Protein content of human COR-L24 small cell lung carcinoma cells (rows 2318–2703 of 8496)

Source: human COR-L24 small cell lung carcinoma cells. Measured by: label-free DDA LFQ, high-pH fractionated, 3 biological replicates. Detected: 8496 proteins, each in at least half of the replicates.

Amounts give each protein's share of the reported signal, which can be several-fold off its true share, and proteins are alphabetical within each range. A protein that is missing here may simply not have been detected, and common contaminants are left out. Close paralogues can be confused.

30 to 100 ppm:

| symbol | protein |
| --- | --- |
| AAAS | Aladin |
| AAK1 | AP2-associated protein kinase 1 |
| AARS2 | Alanine--tRNA ligase, mitochondrial |
| ABCC1 | Multidrug resistance-associated protein 1 |
| ABCC5 | ATP-binding cassette sub-family C member 5 |
| ABHD12 | Lysophosphatidylserine lipase ABHD12 |
| ABI1 | Abl interactor 1 |
| ACADSB | Short/branched chain specific acyl-CoA dehydrogenase, mitochondrial |
| ACTL6B | Actin-like protein 6B |
| ADD2 | Beta-adducin |
| ADIPOR1 | Adiponectin receptor protein 1 |
| ADPGK | ADP-dependent glucokinase |
| ADRM1 | Proteasomal ubiquitin receptor ADRM1 |
| AGFG1 | Arf-GAP domain and FG repeat-containing protein 1 |
| AIMP2 | Aminoacyl tRNA synthase complex-interacting multifunctional protein 2 |
| ALDH1B1 | Aldehyde dehydrogenase X, mitochondrial |
| ALDH1L1 | Cytosolic 10-formyltetrahydrofolate dehydrogenase |
| ALDH6A1 | Methylmalonate-semialdehyde/malonate-semialdehyde dehydrogenase [acylating], mitochondrial |
| AMACR | Alpha-methylacyl-CoA racemase |
| AMPD3 | AMP deaminase 3 |
| ANAPC5 | Anaphase-promoting complex subunit 5 |
| ANK3 | Ankyrin-3 |
| AP2S1 | AP-2 complex subunit sigma |
| AP3B1 | AP-3 complex subunit beta-1 |
| APOE | Apolipoprotein E |
| ARFGEF3 | Brefeldin A-inhibited guanine nucleotide-exchange protein 3 |
| ARID1B | AT-rich interactive domain-containing protein 1B |
| ARID2 | AT-rich interactive domain-containing protein 2 |
| ARPC5L | Actin-related protein 2/3 complex subunit 5-like protein |
| ASAP2 | Arf-GAP with SH3 domain, ANK repeat and PH domain-containing protein 2 |
| ATAD1 | Outer mitochondrial transmembrane helix translocase |
| ATM | Serine-protein kinase ATM |
| ATP11B | Phospholipid-transporting ATPase IF |
| ATP13A3 | Polyamine-transporting ATPase 13A3 |
| ATP5F1D | ATP synthase F(1) complex subunit delta, mitochondrial |
| ATP5ME | ATP synthase F(0) complex subunit e, mitochondrial |
| ATP5MK | ATP synthase F(0) complex subunit k, mitochondrial |
| BACC1 | BPTF-associated chromatin complex component 1 |
| BAIAP2 | BAR/IMD domain-containing adapter protein 2 |
| BCKDHA | 2-oxoisovalerate dehydrogenase subunit alpha, mitochondrial |
| BCR | Breakpoint cluster region protein |
| BDH1 | D-beta-hydroxybutyrate dehydrogenase, mitochondrial |
| BMPR2 | Bone morphogenetic protein receptor type-2 |
| BNIP3 | BCL2/adenovirus E1B 19 kDa protein-interacting protein 3 |
| C11orf54 | Ester hydrolase C11orf54 |
| CA8 | Carbonic anhydrase-related protein |
| CAB39 | Calcium-binding protein 39 |
| CACNA2D1 | Voltage-dependent calcium channel subunit alpha-2/delta-1 |
| CARM1 | Histone-arginine methyltransferase CARM1 |
| CASK | Peripheral plasma membrane protein CASK |
| CASZ1 | Zinc finger protein castor homolog 1 |
| CBX8 | Chromobox protein homolog 8 |
| CCDC12 | Coiled-coil domain-containing protein 12 |
| CCER2 | Coiled-coil domain-containing glutamate-rich protein 2 |
| CCNK | Cyclin-K |
| CDK16 | Cyclin-dependent kinase 16 |
| CDKN2A/CDKN2B | Cyclin-dependent kinase inhibitor 2A |
| CELF1 | CUGBP Elav-like family member 1 |
| CEP55 | Centrosomal protein of 55 kDa |
| CHMP2A | Charged multivesicular body protein 2a |
| CHMP7 | Charged multivesicular body protein 7 |
| CHTOP | Chromatin target of PRMT1 protein |
| CIT | Citron Rho-interacting kinase |
| CLGN | Calmegin |
| CLIP2 | CAP-Gly domain-containing linker protein 2 |
| CLNS1A | Methylosome subunit pICln |
| CLPTM1L | Lipid scramblase CLPTM1L |
| CLUH | Clustered mitochondria protein homolog |
| CMIP | C-Maf-inducing protein |
| CNOT9 | CCR4-NOT transcription complex subunit 9 |
| CNPY3 | Protein canopy homolog 3 |
| COL14A1 | Collagen alpha-1(XIV) chain |
| COL9A2 | Collagen alpha-2(IX) chain |
| COPS7B | COP9 signalosome complex subunit 7b |
| CORO1C | Coronin-1C |
| CORO2A | Coronin-2A |
| CRLF1 | Cytokine receptor-like factor 1 |
| CRTAP | Cartilage-associated protein |
| CSTF2 | Cleavage stimulation factor subunit 2 |
| CTCF | Transcriptional repressor CTCF |
| CTSA | Lysosomal protective protein |
| CUL4A | Cullin-4A |
| DAG1 | Dystroglycan 1 |
| DAP3 | Small ribosomal subunit protein mS29 |
| DBNL | Drebrin-like protein |
| DBR1 | Lariat debranching enzyme |
| DCTN3 | Dynactin subunit 3 |
| DDHD2 | Triacylglycerol hydrolase DDHD2 |
| DDX20 | Probable ATP-dependent RNA helicase DDX20 |
| DDX41 | Probable ATP-dependent RNA helicase DDX41 |
| DHRS4 | Dehydrogenase/reductase SDR family member 4 |
| DLGAP4 | Disks large-associated protein 4 |
| DLL3 | Delta-like protein 3 |
| DMAP1 | DNA methyltransferase 1-associated protein 1 |
| DNAAF10 | Dynein axonemal assembly factor 10 |
| DNAJA2 | DnaJ homolog subfamily A member 2 |
| DNAJC2 | DnaJ homolog subfamily C member 2 |
| DNAJC5 | DnaJ homolog subfamily C member 5 |
| DNPEP | Aspartyl aminopeptidase |
| DNPH1 | 5-hydroxymethyl-dUMP N-hydrolase |
| DOCK9 | Dedicator of cytokinesis protein 9 |
| DYNLL2 | Dynein light chain 2, cytoplasmic |
| DYNLT1 | Dynein light chain Tctex-type 1 |
| ECHDC1 | Ethylmalonyl-CoA decarboxylase |
| ECT2 | Protein ECT2 |
| EFNB1 | Ephrin-B1 |
| EIF1B | Eukaryotic translation initiation factor 1b |
| EIF4E | Eukaryotic translation initiation factor 4E |
| EIF4ENIF1 | Eukaryotic translation initiation factor 4E transporter |
| EML2 | Echinoderm microtubule-associated protein-like 2 |
| EPB41 | Protein 4.1 |
| EPN1 | Epsin-1 |
| EXD2 | Exonuclease 3'-5' domain-containing protein 2 |
| EXOC1 | Exocyst complex component 1 |
| EXOC3 | Exocyst complex component 3 |
| EXOSC10 | Exosome complex component 10 |
| FAF2 | FAS-associated factor 2 |
| FAIM | Fas apoptotic inhibitory molecule 1 |
| FAM3C | Protein FAM3C |
| FAM91A1 | Protein FAM91A1 |
| FHL1 | Four and a half LIM domains protein 1 |
| FLVCR1 | Choline/ethanolamine transporter FLVCR1 |
| FMNL2 | Formin-like protein 2 |
| FOXK1 | Forkhead box protein K1 |
| FOXK2 | Forkhead box protein K2 |
| FUT8 | Alpha-(1,6)-fucosyltransferase |
| GATAD2A | Transcriptional repressor p66-alpha |
| GATAD2B | Transcriptional repressor p66-beta |
| GCC2 | GRIP and coiled-coil domain-containing protein 2 |
| GGT7 | Glutathione hydrolase 7 |
| GIPC1 | PDZ domain-containing protein GIPC1 |
| GLB1L2 | Beta-galactosidase-1-like protein 2 |
| GMPPB | Mannose-1-phosphate guanylyltransferase catalytic subunit beta |
| GNL3 | Guanine nucleotide-binding protein-like 3 |
| GNPAT | Dihydroxyacetone phosphate acyltransferase |
| GPRIN1 | G protein-regulated inducer of neurite outgrowth 1 |
| GRK2 | Beta-adrenergic receptor kinase 1 |
| GRPEL1 | GrpE protein homolog 1, mitochondrial |
| GRSF1 | G-rich sequence factor 1 |
| GSTK1 | Glutathione S-transferase kappa 1 |
| GTF2E1 | General transcription factor IIE subunit 1 |
| GTF2E2 | Transcription initiation factor IIE subunit beta |
| GTF2F1 | General transcription factor IIF subunit 1 |
| GTF3C3 | General transcription factor 3C polypeptide 3 |
| HEATR5B | HEAT repeat-containing protein 5B |
| HECTD1 | E3 ubiquitin-protein ligase HECTD1 |
| HELLS | Lymphoid-specific helicase |
| HID1 | Protein HID1 |
| HSDL2 | Hydroxysteroid dehydrogenase-like protein 2 |
| HSPA12A | Heat shock 70 kDa protein 12A |
| HTRA2 | Serine protease HTRA2, mitochondrial |
| IGF1R | Insulin-like growth factor 1 receptor |
| IGF2BP2 | Insulin-like growth factor 2 mRNA-binding protein 2 |
| IMPDH1 | Inosine-5'-monophosphate dehydrogenase 1 |
| INTS4 | Integrator complex subunit 4 |
| INTS5 | Integrator complex subunit 5 |
| IRF2BP1 | Interferon regulatory factor 2-binding protein 1 |
| IRF3 | Interferon regulatory factor 3 |
| IST1 | IST1 homolog |
| ITGA7 | Integrin alpha-7 |
| ITPA | Inosine triphosphate pyrophosphatase |
| IWS1 | Protein IWS1 homolog |
| JAG2 | Protein jagged-2 |
| KATNAL2 | Katanin p60 ATPase-containing subunit A-like 2 |
| KHDRBS3 | KH domain-containing, RNA-binding, signal transduction-associated protein 3 |
| KIAA0319L | Dyslexia-associated protein KIAA0319-like protein |
| KIDINS220 | Kinase D-interacting substrate of 220 kDa |
| KIF3B | Kinesin-like protein KIF3B |
| KLC3 | Kinesin light chain 3 |
| KMT2A | Histone-lysine N-methyltransferase 2A |
| KPNA3 | Importin subunit alpha-4 |
| KRR1 | KRR1 small subunit processome component homolog |
| L1RE1 | LINE-1 retrotransposable element ORF1 protein |
| LAMB1 | Laminin subunit beta-1 |
| LARP4B | La-related protein 4B |
| LARP7 | La-related protein 7 |
| LEMD3 | Inner nuclear membrane protein Man1 |
| LHPP | Phospholysine phosphohistidine inorganic pyrophosphate phosphatase |
| LMAN2 | Vesicular integral-membrane protein VIP36 |
| LMO7 | LIM domain only protein 7 |
| LRRC8D | Volume-regulated anion channel subunit LRRC8D |
| LRWD1 | Leucine-rich repeat and WD repeat-containing protein 1 |
| LSAMP | Limbic system-associated membrane protein |
| LSM14A | Protein LSM14 homolog A |
| LYN | Tyrosine-protein kinase Lyn |
| MAD1L1 | Mitotic spindle assembly checkpoint protein MAD1 |
| MAGED2 | Melanoma-associated antigen D2 |
| MAN2A1 | Alpha-mannosidase 2 |
| MAN2B1 | Lysosomal alpha-mannosidase |
| MAP2K1 | Dual specificity mitogen-activated protein kinase kinase 1 |
| MARCHF5 | E3 ubiquitin-protein ligase MARCHF5 |
| MCAT | Malonyl-CoA-acyl carrier protein transacylase, mitochondrial |
| ME1 | NADP-dependent malic enzyme |
| MED1 | Mediator of RNA polymerase II transcription subunit 1 |
| MED14 | Mediator of RNA polymerase II transcription subunit 14 |
| MED24 | Mediator of RNA polymerase II transcription subunit 24 |
| MEX3D | RNA-binding protein MEX3D |
| MICAL3 | [F-actin]-monooxygenase MICAL3 |
| MPDU1 | Mannose-P-dolichol utilization defect 1 protein |
| MPHOSPH10 | U3 small nucleolar ribonucleoprotein protein MPP10 |
| MPI | Mannose-6-phosphate isomerase |
| MRI1 | Methylthioribose-1-phosphate isomerase |
| MRPL37 | Large ribosomal subunit protein mL37 |
| MRPL39 | Large ribosomal subunit protein mL39 |
| MRPL4 | Large ribosomal subunit protein uL4m |
| MRPS22 | Small ribosomal subunit protein mS22 |
| MRTO4 | mRNA turnover protein 4 homolog |
| MSI2 | RNA-binding protein Musashi homolog 2 |
| MTCH1 | Mitochondrial carrier homolog 1 |
| MTCL3 | Microtubule cross-linking factor 3 |
| NCAPD3 | Condensin-2 complex subunit D3 |
| NCAPG2 | Condensin-2 complex subunit G2 |
| NCDN | Neurochondrin |
| NCOR1 | Nuclear receptor corepressor 1 |
| NCOR2 | Nuclear receptor corepressor 2 |
| NDUFA10 | NADH dehydrogenase [ubiquinone] 1 alpha subcomplex subunit 10, mitochondrial |
| NEGR1 | Neuronal growth regulator 1 |
| NELFB | Negative elongation factor B |
| NELFCD | Negative elongation factor C/D |
| NHP2 | H/ACA ribonucleoprotein complex subunit 2 |
| NOL6 | Nucleolar protein 6 |
| NOTCH2 | Neurogenic locus notch homolog protein 2 |
| NTPCR | Cancer-related nucleoside-triphosphatase |
| NUDCD3 | NudC domain-containing protein 3 |
| NUDT1 | Oxidized purine nucleoside triphosphate hydrolase |
| NUDT4B | Diphosphoinositol polyphosphate phosphohydrolase NUDT4B |
| NVL | Nuclear valosin-containing protein-like |
| OCLN | Occludin |
| ORC3 | Origin recognition complex subunit 3 |
| ORC4 | Origin recognition complex subunit 4 |
| OSBPL11 | Oxysterol-binding protein-related protein 11 |
| OTULINL | Inactive ubiquitin thioesterase OTULINL |
| P3H1 | Prolyl 3-hydroxylase 1 |
| P4HA2 | Prolyl 4-hydroxylase subunit alpha-2 |
| PAF1 | RNA polymerase II-associated factor 1 homolog |
| PAIP1 | Polyadenylate-binding protein-interacting protein 1 |
| PALM | Paralemmin-1 |
| PAM16 | Mitochondrial import inner membrane translocase subunit TIM16 |
| PANK4 | 4'-phosphopantetheine phosphatase |
| PATL1 | Protein PAT1 homolog 1 |
| PAXBP1 | PAX3- and PAX7-binding protein 1 |
| PBK | Lymphokine-activated killer T-cell-originated protein kinase |
| PCF11 | Pre-mRNA cleavage complex 2 protein Pcf11 |
| PDE5A | cGMP-specific 3',5'-cyclic phosphodiesterase |
| PELP1 | Proline-, glutamic acid- and leucine-rich protein 1 |
| PFN2 | Profilin-2 |
| PHF3 | PHD finger protein 3 |
| PIK3C2A | Phosphatidylinositol 4-phosphate 3-kinase C2 domain-containing subunit alpha |
| PIMREG | Protein PIMREG |
| PIN4 | Peptidyl-prolyl cis-trans isomerase NIMA-interacting 4 |
| PITRM1 | Presequence protease, mitochondrial |
| PKIB | cAMP-dependent protein kinase inhibitor beta |
| PKP3 | Plakophilin-3 |
| PLCB4 | 1-phosphatidylinositol 4,5-bisphosphate phosphodiesterase beta-4 |
| PLCH1 | 1-phosphatidylinositol 4,5-bisphosphate phosphodiesterase eta-1 |
| PLEKHA5 | Pleckstrin homology domain-containing family A member 5 |
| PLEKHJ1 | Pleckstrin homology domain-containing family J member 1 |
| PLP2 | Proteolipid protein 2 |
| POLB | DNA polymerase beta |
| POLD2 | DNA polymerase delta subunit 2 |
| POLE3 | DNA polymerase epsilon subunit 3 |
| PPM1A | Protein phosphatase 1A |
| PPM1B | Protein phosphatase 1B |
| PPP1R10 | Serine/threonine-protein phosphatase 1 regulatory subunit 10 |
| PPP6R1 | Serine/threonine-protein phosphatase 6 regulatory subunit 1 |
| PPP6R2 | Serine/threonine-protein phosphatase 6 regulatory subunit 2 |
| PRIM2 | DNA primase large subunit |
| PRKCI | Protein kinase C iota type |
| PSMG1 | Proteasome assembly chaperone 1 |
| PSMG3 | Proteasome assembly chaperone 3 |
| PTBP3 | Polypyrimidine tract-binding protein 3 |
| PTPN6 | Tyrosine-protein phosphatase non-receptor type 6 |
| PYGL | Glycogen phosphorylase, liver form |
| QTRT1 | Queuine tRNA-ribosyltransferase catalytic subunit 1 |
| RAB3A | Ras-related protein Rab-3A |
| RAB3IP | Rab-3A-interacting protein |
| RAB4B | Ras-related protein Rab-4B |
| RAB8B | Ras-related protein Rab-8B |
| RANBP3 | Ran-binding protein 3 |
| RBBP6 | E3 ubiquitin-protein ligase RBBP6 |
| RCOR1 | REST corepressor 1 |
| REEP5 | Receptor expression-enhancing protein 5 |
| RELL1 | RELT-like protein 1 |
| RELN | Reelin |
| RGS10 | Regulator of G-protein signaling 10 |
| RHOT2 | Mitochondrial Rho GTPase 2 |
| RIC8A | Chaperone Ric-8A |
| RIMOC1 | RAB7A-interacting MON1-CCZ1 complex subunit 1 |
| RIPK1 | Receptor-interacting serine/threonine-protein kinase 1 |
| RNASEH2A | Ribonuclease H2 subunit A |
| RNF2 | E3 ubiquitin-protein ligase RING2 |
| RPL28 | Large ribosomal subunit protein eL28 |
| RPL7L1 | Ribosomal protein uL30-like |
| RPS27L | Ribosomal protein eS27-like |
| RPS6KA3 | Ribosomal protein S6 kinase alpha-3 |
| RRP1B | Ribosomal RNA processing protein 1 homolog B |
| RTF1 | RNA polymerase-associated protein RTF1 homolog |
| SAP18 | Histone deacetylase complex subunit SAP18 |
| SAR1B | Small COPII coat GTPase SAR1B |
| SCAMP2 | Secretory carrier-associated membrane protein 2 |
| SCAMP3 | Secretory carrier-associated membrane protein 3 |
| SCML2 | Sex comb on midleg-like protein 2 |
| SDK1 | Protein sidekick-1 |
| SEC61A1 | Protein transport protein Sec61 subunit alpha isoform 1 |
| SEH1L | Nucleoporin SEH1 |
| SEPTIN3 | Neuronal-specific septin-3 |
| SETD3 | Actin-histidine N-methyltransferase |
| SF3B4 | Splicing factor 3B subunit 4 |
| SHOC2 | Leucine-rich repeat protein SHOC-2 |
| SLC25A10 | Mitochondrial dicarboxylate carrier |
| SLC25A4 | ADP/ATP translocase 1 |
| SLC27A3 | Long-chain fatty acid transport protein 3 |
| SLC39A14 | Metal cation symporter ZIP14 |
| SLC7A14 | Solute carrier family 7 member 14 |
| SMAD4 | Mothers against decapentaplegic homolog 4 |
| SMARCAD1 | SWI/SNF-related matrix-associated actin-dependent regulator of chromatin subfamily A containing DEAD/H box 1 |
| SMARCD1 | SWI/SNF-related matrix-associated actin-dependent regulator of chromatin subfamily D member 1 |
| SMARCD2 | SWI/SNF-related matrix-associated actin-dependent regulator of chromatin subfamily D member 2 |
| SMC5 | Structural maintenance of chromosomes protein 5 |
| SNX12 | Sorting nexin-12 |
| SNX27 | Sorting nexin-27 |
| SORBS1 | Sorbin and SH3 domain-containing protein 1 |
| SORT1 | Sortilin |
| SPAG5 | Sperm-associated antigen 5 |
| SPC24 | Kinetochore protein Spc24 |
| SPECC1L | Cytospin-A |
| SPICE1 | Spindle and centriole-associated protein 1 |
| SRGAP2 | SLIT-ROBO Rho GTPase-activating protein 2 |
| SRSF6 | Serine/arginine-rich splicing factor 6 |
| SSR3 | Translocon-associated protein subunit gamma |
| SSR4 | Translocon-associated protein subunit delta |
| STAMBP | STAM-binding protein |
| STAT2 | Signal transducer and activator of transcription 2 |
| STK26 | Serine/threonine-protein kinase 26 |
| SUCLG2 | Succinate--CoA ligase [GDP-forming] subunit beta, mitochondrial |
| TAB1 | TGF-beta-activated kinase 1 and MAP3K7-binding protein 1 |
| TACO1 | Translational activator of cytochrome c oxidase 1 |
| TAF4 | Transcription initiation factor TFIID subunit 4 |
| TAF6 | Transcription initiation factor TFIID subunit 6 |
| TARS2 | Threonine--tRNA ligase, mitochondrial |
| TBL1XR1 | F-box-like/WD repeat-containing protein TBL1XR1 |
| TCF20 | Transcription factor 20 |
| TENM4 | Teneurin-4 |
| TEX10 | Testis-expressed protein 10 |
| THOC5 | THO complex subunit 5 |
| THYN1 | Thymocyte nuclear protein 1 |
| TIAL1 | Nucleolysin TIAR |
| TIMM50 | Mitochondrial import inner membrane translocase subunit TIM50 |
| TIPRL | TIP41-like protein |
| TLN2 | Talin-2 |
| TMEM97 | Sigma intracellular receptor 2 |
| TMX4 | Thioredoxin-related transmembrane protein 4 |
| TOE1 | Target of EGR1 protein 1 |
| TOPBP1 | DNA topoisomerase 2-binding protein 1 |
| TPP1 | Tripeptidyl-peptidase 1 |
| TPRKB | EKC/KEOPS complex subunit TPRKB |
| TRIT1 | tRNA dimethylallyltransferase |
| TRMT6 | tRNA (adenine(58)-N(1))-methyltransferase non-catalytic subunit TRM6 |
| TRMT61A | tRNA (adenine(58)-N(1))-methyltransferase catalytic subunit TRMT61A |
| TSR1 | Pre-rRNA-processing protein TSR1 homolog |
| TTC28 | Tetratricopeptide repeat protein 28 |
| TYMS | Thymidylate synthase |
| UACA | Uveal autoantigen with coiled-coil domains and ankyrin repeats |
| UBAP2 | Ubiquitin-associated protein 2 |
| UBR7 | Putative E3 ubiquitin-protein ligase UBR7 |
| UBXN4 | UBX domain-containing protein 4 |
| UBXN6 | UBX domain-containing protein 6 |
| UFD1 | Ubiquitin recognition factor in ER-associated degradation protein 1 |
| UPF2 | Regulator of nonsense transcripts 2 |
| UQCC2 | Ubiquinol-cytochrome c reductase complex assembly factor 2 |
| UQCRB | Cytochrome b-c1 complex subunit 7 |
| UQCRH | Cytochrome b-c1 complex subunit 6, mitochondrial |
| USP10 | Ubiquitin carboxyl-terminal hydrolase 10 |
| USP15 | Ubiquitin carboxyl-terminal hydrolase 15 |
| USP24 | Ubiquitin carboxyl-terminal hydrolase 24 |
| UTP15 | U3 small nucleolar RNA-associated protein 15 homolog |
| VAMP7 | Vesicle-associated membrane protein 7 |
| VASP | Vasodilator-stimulated phosphoprotein |
| VTI1B | Vesicle transport through interaction with t-SNAREs homolog 1B |
| WDR82 | WD repeat-containing protein 82 |
| XRN1 | 5'-3' exoribonuclease 1 |
| YARS2 | Tyrosine--tRNA ligase, mitochondrial |
| YME1L1 | ATP-dependent zinc metalloprotease YME1L1 |
| ZC3H15 | Zinc finger CCCH domain-containing protein 15 |
| ZNF148 | Zinc finger protein 148 |
| ZNF326 | DBIRD complex subunit ZNF326 |